**PS 38:4**

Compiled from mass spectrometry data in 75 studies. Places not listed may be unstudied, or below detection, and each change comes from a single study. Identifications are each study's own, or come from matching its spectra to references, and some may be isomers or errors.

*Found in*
• liver (Mus musculus) [11 studies]
• blood plasma (Homo sapiens) [7 studies]
• blood plasma (Mus musculus) [5 studies]
• heart (Mus musculus) [4 studies]
• kidney (Mus musculus) [3 studies]
• skeletal muscle (Mus musculus) [3 studies]
• retina (Mus musculus) [3 studies]
• sciatic nerve (Mus musculus) [3 studies]
• Huh-7 Lok cells (Homo sapiens) [2 studies]
• skeletal muscle (Homo sapiens) [2 studies]
• brain (Mus musculus) [2 studies]
• blood serum (Mus musculus) [2 studies]
• cultured cells (Trypanosoma brucei brucei) [2 studies]
• eggs (Aedes albopictus) [1 study]
• leaf (Arabidopsis thaliana) [1 study]
• root (Arabidopsis thaliana) [1 study]
• blood plasma (Canis lupus familiaris) [1 study]
• whole body (Haemonchus contortus) [1 study]
• MDA-MB-468 cells (Homo sapiens) [1 study]
• white adipose tissue (Homo sapiens) [1 study]
• Huh7 cells (Homo sapiens) [1 study]
• blood serum (Homo sapiens) [1 study]
• subcutaneous adipose tissue (Homo sapiens) [1 study]
• GSC 8-11 cells (Homo sapiens) [1 study]
• muscle (Homo sapiens) [1 study]
• liver (Homo sapiens) [1 study]
• BT-549 cells (Homo sapiens) [1 study]
• prostate (Homo sapiens) [1 study]
• hepatocytes (Homo sapiens) [1 study]
• HCT116 cells (Homo sapiens) [1 study]
• umbilical cord blood plasma (Homo sapiens) [1 study]
• cord blood plasma (Homo sapiens) [1 study]
• brain organoids (Homo sapiens) [1 study]
• adipose stem cells (Homo sapiens) [1 study]
• HEK293T cells (Homo sapiens) [1 study]
• frontal cortex (Homo sapiens) [1 study]
• HT-1080 cells (Homo sapiens) [1 study]
• glioblastoma stem cells (Homo sapiens) [1 study]
• brain (Mesocricetus auratus) [1 study]
• C2C12 cells (Mus musculus) [1 study]
• brown adipose tissue (Mus musculus) [1 study]
• ear skin (Mus musculus) [1 study]
• eye (Mus musculus) [1 study]
• small intestine (Mus musculus) [1 study]
• testis (Mus musculus) [1 study]
• white adipose tissue (Mus musculus) [1 study]
• epididymal white adipose tissue (Mus musculus) [1 study]
• dorsal root ganglion (Mus musculus) [1 study]
• cecal contents (Mus musculus) [1 study]
• epididymal adipose tissue (Mus musculus) [1 study]
• cerebral cortex (Mus musculus) [1 study]
• RAW264.7 cells (Mus musculus) [1 study]
• entorhinal cortex (Mus musculus) [1 study]
• primary visual cortex (Mus musculus) [1 study]
• cortical neurons (Mus musculus) [1 study]
• activated B cells (Mus musculus) [1 study]
• CH12 cells (Mus musculus) [1 study]
• spinal cord (Mus musculus) [1 study]
• inguinal adipose tissue (Mus musculus) [1 study]
• perigonadal adipose tissue (Mus musculus) [1 study]
• heart ventricle (Mus musculus) [1 study]
• liver tumor (Mus musculus) [1 study]
• embryonic cerebral cortex (Mus musculus) [1 study]
• blood plasma (Rattus norvegicus) [1 study]
• supraspinatus muscle (Rattus norvegicus) [1 study]
• distal colon (Rattus norvegicus) [1 study]
• colon (Rattus norvegicus) [1 study]
• intestinal neoplasm (Rattus norvegicus) [1 study]

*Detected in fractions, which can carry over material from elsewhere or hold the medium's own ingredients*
• corpus luteum, lipid droplets (Bos taurus) [1 study]
• skeletal muscle, mitochondria (Homo sapiens) [1 study]
• frontal cortex, extracellular vesicles (Homo sapiens) [1 study]
• RAW264.7 cells, dense microsomes (Mus musculus) [1 study]
• RAW264.7 cells, mitochondria (Mus musculus) [1 study]
• RAW264.7 cells, nucleus (Mus musculus) [1 study]
• RAW264.7 cells, plasma membrane (Mus musculus) [1 study]
• skeletal muscle, mitochondria (Mus musculus) [1 study]
• gastrocnemius muscle, mitochondria (Rattus norvegicus) [1 study]
• kidney cortex, mitochondria (Rattus norvegicus) [1 study]

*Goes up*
• serum of adult male C57BL/6J mice | continuous isoflurane anesthesia vs cervical dislocation | 2.5-fold (n=7)
• serum of patients with multiple sclerosis | secondary progressive MS vs benign MS | 3.7-fold (n=13)
• brain of Plp1-iCKO-Myrf mice | Cre-positive (Myrf loss) vs Cre-negative, 6 weeks after tamoxifen | 2.2-fold (n=3)
• human HCT 116 colon carcinoma cells | outer layer of 3D spheroid vs 2D monolayer | 2.5-fold (n=4)
• left ventricle heart tissue of mice | infarct region 7 days after ischemia/reperfusion vs sham control | 2.7-fold (n=6)
• heart of 75-day-old mice | high fat diet vs control diet, in CHCHD10 S55L heterozygous mice | 1.5-fold (n=8)
• tibialis anterior muscle of mice | mdx/mTR vs wild type | 1.6-fold (n=6)
• spinal cord of Plp1-iCKO-Myrf mice | Cre-positive (Myrf loss) vs Cre-negative, 12 weeks after tamoxifen | 1.9-fold (n=5)
• left supraspinatus muscle of rats | 10 days after rotator cuff tear vs before tear | 1.9-fold (n=5)
• left supraspinatus muscle of rats | 30 days after rotator cuff tear vs before tear | 2.9-fold (n=5)
• left supraspinatus muscle of rats | 60 days after rotator cuff tear vs before tear | 1.5-fold (n=5)

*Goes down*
• brown adipose tissue of 8-10 week old male C57BL/6J mice | Fads2 knockout vs wild type | 4.2-fold (n=3)
• distal colon of rats | fish oil vs no fish oil, with tumor | 1.9-fold (n=3)
• liver of 8-10 week old male C57BL/6J mice | Fads2 knockout vs wild type | 2.5-fold (n=3)
• thioglycollate-elicited peritoneal macrophages of male mice | high cholesterol/high fat diet vs normal diet, both Ldlr knockout | 1.7-fold (n=9)
• small intestine of 8-10 week old male C57BL/6J mice | Fads2 knockout vs wild type | 7.1-fold (n=3)
• white adipose tissue of 8-10 week old male C57BL/6J mice | Fads2 knockout vs wild type | 3.4-fold (n=3)

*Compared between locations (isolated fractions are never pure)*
• Homo sapiens | cord blood vs first trimester maternal plasma | 2.4-fold higher (n=44)